Title: PE 18:1_20:4

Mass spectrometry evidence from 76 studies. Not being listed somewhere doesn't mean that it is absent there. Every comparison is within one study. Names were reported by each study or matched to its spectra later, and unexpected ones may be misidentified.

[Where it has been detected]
blood plasma (Homo sapiens)  8 studies
liver (Mus musculus)  6 studies
heart (Mus musculus)  4 studies
MDA-MB-231 cells (Homo sapiens)  3 studies
MIA PaCa-2 cells (Homo sapiens)  3 studies
A549 cells (Homo sapiens)  2 studies
left ventricle (Homo sapiens)  2 studies
PANC-1 cells (Homo sapiens)  2 studies
Hep3B cells (Homo sapiens)  2 studies
ear skin (Mus musculus)  2 studies
blood plasma (Mus musculus)  2 studies
bone marrow-derived macrophages (Mus musculus)  2 studies
basal ganglia (Mus musculus)  2 studies
cerebellum (Mus musculus)  2 studies
cerebral cortex (Mus musculus)  2 studies
hippocampus (Mus musculus)  2 studies
hypothalamus (Mus musculus)  2 studies
medulla (Mus musculus)  2 studies
midbrain (Mus musculus)  2 studies
olfactory bulb (Mus musculus)  2 studies
pons (Mus musculus)  2 studies
thalamus (Mus musculus)  2 studies
right ventricle (Ovis aries)  2 studies
17CM98 cells (Canis lupus familiaris)  1 study
Abram cells (Canis lupus familiaris)  1 study
Angus cells (Canis lupus familiaris)  1 study
Bliley cells (Canis lupus familiaris)  1 study
C2 cells (Canis lupus familiaris)  1 study
CML10C2 cells (Canis lupus familiaris)  1 study
CML6M cells (Canis lupus familiaris)  1 study
CMT12 cells (Canis lupus familiaris)  1 study
CMT27 cells (Canis lupus familiaris)  1 study
CTAC cells (Canis lupus familiaris)  1 study
Cindy-HSA cells (Canis lupus familiaris)  1 study
D17 cells (Canis lupus familiaris)  1 study
DH82 cells (Canis lupus familiaris)  1 study
Den-HSA cells (Canis lupus familiaris)  1 study
Gracie cells (Canis lupus familiaris)  1 study
HMPOS cells (Canis lupus familiaris)  1 study
Jones cells (Canis lupus familiaris)  1 study
Kinsey cells (Canis lupus familiaris)  1 study
McKinley cells (Canis lupus familiaris)  1 study
Moresco cells (Canis lupus familiaris)  1 study
Nike cells (Canis lupus familiaris)  1 study
OS24 cells (Canis lupus familiaris)  1 study
OSA8 cells (Canis lupus familiaris)  1 study
PARKS cells (Canis lupus familiaris)  1 study
SB cells (Canis lupus familiaris)  1 study
STSA-1 cells (Canis lupus familiaris)  1 study
Tyler1 cells (Canis lupus familiaris)  1 study
Tyler2 cells (Canis lupus familiaris)  1 study
Yamane cells (Canis lupus familiaris)  1 study
skeletal muscle (Danio rerio)  1 study
whole body (Haemonchus contortus)  1 study
HEK293 cells (Homo sapiens)  1 study
K562 cells (Homo sapiens)  1 study
iPSC-derived cardiomyocytes (Homo sapiens)  1 study
tongue (Homo sapiens)  1 study
subcutaneous adipose tissue (Homo sapiens)  1 study
visceral adipose tissue (Homo sapiens)  1 study
A375 cells (Homo sapiens)  1 study
A549 cells (Homo sapiens with Rickettsia parkeri)  1 study
umbilical cord blood plasma (Homo sapiens)  1 study
HCT116 spheroids (Homo sapiens)  1 study
HT-29 spheroids (Homo sapiens)  1 study
aortic valve (Homo sapiens)  1 study
U2OS cells (Homo sapiens)  1 study
MCF-7 cells (Homo sapiens)  1 study
T-47D cells (Homo sapiens)  1 study
subcutaneous adipocytes (Homo sapiens)  1 study
blood (Homo sapiens)  1 study
dorsolateral prefrontal cortex (Homo sapiens)  1 study
adipocyte spheroids (Homo sapiens)  1 study
glioblastoma stem cells (Homo sapiens)  1 study
MCF10A cells (Homo sapiens)  1 study
liver (Macaca fascicularis)  1 study
blood serum (Macaca fascicularis)  1 study
hepatic portal vein serum (Macaca fascicularis)  1 study
C2C12 cells (Mus musculus)  1 study
adrenal gland (Mus musculus)  1 study
brain (Mus musculus)  1 study
brown adipose tissue (Mus musculus)  1 study
eye (Mus musculus)  1 study
kidney (Mus musculus)  1 study
small intestine (Mus musculus)  1 study
testis (Mus musculus)  1 study
white adipose tissue (Mus musculus)  1 study
retina (Mus musculus)  1 study
embryonic fibroblasts (Mus musculus)  1 study
lung airways (Mus musculus)  1 study
lung (Mus musculus)  1 study
lung (Mus musculus with Mycobacterium tuberculosis)  1 study
adipose tissue (Mus musculus)  1 study
inguinal adipose tissue (Mus musculus)  1 study
perigonadal adipose tissue (Mus musculus)  1 study
KPC cells (Mus musculus)  1 study
tumor allograft (Mus musculus)  1 study
bone marrow myeloid cells (Mus musculus)  1 study
liver tumor (Mus musculus)  1 study
mPDAC1 cells (Mus musculus)  1 study
pancreatic cancer cells (Mus musculus)  1 study
CD8+ T cells (Mus musculus)  1 study
spleen (Myotis lucifugus)  1 study
spleen (Myotis lucifugus with Pseudogymnoascus destructans)  1 study
white adipose tissue (Myotis lucifugus)  1 study
blood serum (Rattus norvegicus)  1 study
blood plasma (Rattus norvegicus)  1 study
hippocampus (Rattus norvegicus)  1 study
gastrocnemius muscle (Rattus norvegicus)  1 study
heart (Rattus norvegicus)  1 study
kidney (Rattus norvegicus)  1 study
lung (Rattus norvegicus)  1 study
liver (Rattus norvegicus)  1 study
optic chiasm (Xenopus laevis)  1 study
optic tectum (Xenopus laevis)  1 study

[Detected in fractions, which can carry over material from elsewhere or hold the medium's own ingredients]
heart, mitochondria (Mus musculus)  1 study
skeletal muscle, mitochondria (Mus musculus)  1 study
blood plasma, lipoprotein fractions (Mus musculus)  1 study

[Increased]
vemurafenib-resistant vs parental — human A375 melanoma cells — 1.6× (n=4)
spontaneous type 2 diabetes vs healthy control, both on chow diet — peripheral blood serum of aged male cynomolgus macaques — 2.9× (n=3)
TLR2 ligand (48 h) vs untreated — bone marrow-derived macrophages from male C57BL/6J mice — 2.7× (n=4)
TLR7 ligand (48 h) vs untreated — bone marrow-derived macrophages from male C57BL/6J mice — 2.3× (n=4)
TLR9 ligand (48 h) vs untreated — bone marrow-derived macrophages from male C57BL/6J mice — 3× (n=4)
TLR7 ligand (48 h) vs no ligand, both preloaded with acetylated LDL — bone marrow-derived macrophages from male C57BL/6J mice — 2.4× (n=4)
TLR9 ligand (48 h) vs no ligand, both preloaded with acetylated LDL — bone marrow-derived macrophages from male C57BL/6J mice — 2.3× (n=4)
TLR2 ligand (24 h) vs untreated — bone marrow-derived macrophages differentiated in culture from C57BL/6J mice — 1.5× (n=4)
TLR7 ligand (24 h) vs untreated — bone marrow-derived macrophages differentiated in culture from C57BL/6J mice — 1.8× (n=4)
TLR9 ligand (24 h) vs untreated — bone marrow-derived macrophages differentiated in culture from C57BL/6J mice — 1.7× (n=4)
TLR2 ligand (48 h) vs untreated — bone marrow-derived macrophages differentiated in culture from C57BL/6J mice — 2.3× (n=4); this study has 2 more such comparisons
TLR2 ligand (48 h) vs untreated, wild type — bone marrow-derived macrophages from C57BL/6J mice — 1.9× (n=4)
TLR2 ligand (48 h) vs untreated, TRIF knockout — bone marrow-derived macrophages from C57BL/6J mice — 1.9× (n=4)
TLR3 ligand (48 h) vs untreated, TRIF knockout — bone marrow-derived macrophages from C57BL/6J mice — 1.7× (n=4)
TLR4 ligand (48 h) vs untreated, TRIF knockout — bone marrow-derived macrophages from C57BL/6J mice — 1.7× (n=3)
TLR2 ligand (48 h) vs untreated — bone marrow-derived macrophages from C57BL/6J mice — 1.9× (n=4)
TLR4 ligand (48 h) vs untreated — bone marrow-derived macrophages from C57BL/6J mice — 1.6× (n=4)
TLR9 ligand (48 h) vs untreated — bone marrow-derived macrophages from C57BL/6J mice — 1.6× (n=4)
interferon-gamma vs untreated — bone marrow-derived macrophages from C57BL/6J mice, wild-type — 1.6× (n=4)
interferon-gamma vs untreated, in IFNAR knockout cells — bone marrow-derived macrophages from C57BL/6J mice, IFNAR knockout — 2.3× (n=4)
TLR4 ligand vs untreated, in IFNAR knockout cells — bone marrow-derived macrophages from C57BL/6J mice, IFNAR knockout — 1.9× (n=4)
LPS plus IFNγ vs untreated — bone marrow-derived macrophages from mice — 2× (n=4)
spontaneous type 2 diabetes vs healthy control, both on chow diet — liver of aged male cynomolgus macaques — 2.3× (n=3)
omega-6/omega-3 ratio 10:1 vs 1:1 supplementation, in wild-type cells — human MCF-10A mammary epithelial cells — 1.7× (n=5)
omega-6/omega-3 ratio 10:1 vs 1:1 supplementation, in PIK3CA H1047R/+ cells — human MCF-10A mammary epithelial cells — 1.6× (n=5)
giredestrant (14 days) vs DMSO — human MCF-7 breast cancer cells — 1.6× (n=4)
Zeb1 stable knockdown vs shCtrl control — human MDA-MB-231 breast cancer cells — 1.9× (n=9)
lipid-depleted vs lipid-replete serum, in RPMI — KrasG12D; Trp53-null mouse pancreatic ductal adenocarcinoma cells (mPDAC1) cultured in RPMI-1640 — 2.6× (n=3)
giredestrant (1 nM, 7 days) vs DMSO — human T-47D breast cancer cells — 1.9× (n=4)
palbociclib (200 nM, 7 days) vs DMSO — human T-47D breast cancer cells — 1.9× (n=4)
giredestrant plus palbociclib (7 days) vs DMSO — human T-47D breast cancer cells — 3.1× (n=4)

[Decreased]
night (ZT17) vs day (ZT5) in db/m mice — EDTA blood plasma of 10-month-old male db/m mice — 1.9× (n=3)
TLR3 ligand (48 h) vs untreated — bone marrow-derived macrophages differentiated in culture from C57BL/6J mice — 1.8× (n=4)
Fads2 knockout vs wild type — brain of 8-10 week old male C57BL/6J mice — 1.8× (n=3)
Fads2 knockout vs wild type — brown adipose tissue of 8-10 week old male C57BL/6J mice — 2.9× (n=3)
Fads2 knockout vs wild type — ear skin of 8-10 week old male C57BL/6J mice — 2× (n=3)
Fads2 knockout vs wild type — eye of 8-10 week old male C57BL/6J mice — 1.9× (n=3)
Fads2 knockout vs wild type — kidney of 8-10 week old male C57BL/6J mice — 1.8× (n=3)
Fads2 knockout vs wild type — liver of 8-10 week old male C57BL/6J mice — 2.3× (n=3)
acute 5% CCl4 vs olive oil control — liver of adult male mice — 1.6× (n=6)
10 µM complex 1 (2 h) vs DMSO — human MDA-MB-231 breast cancer cells — 1.6× (n=3)
Fads2 knockout vs wild type — small intestine of 8-10 week old male C57BL/6J mice — 2.4× (n=3)
3 days after induction of differentiation vs preadipocytes — primary human subcutaneous white preadipocytes expanded in culture and differentiated into adipocytes — 1.9× (n=3)
Fads2 knockout vs wild type — testis of 8-10 week old male C57BL/6J mice — 2.5× (n=3)
dimerizer (24 h) vs untreated — human U2OS osteosarcoma cells expressing Dmr-PERK — 1.6× (n=3)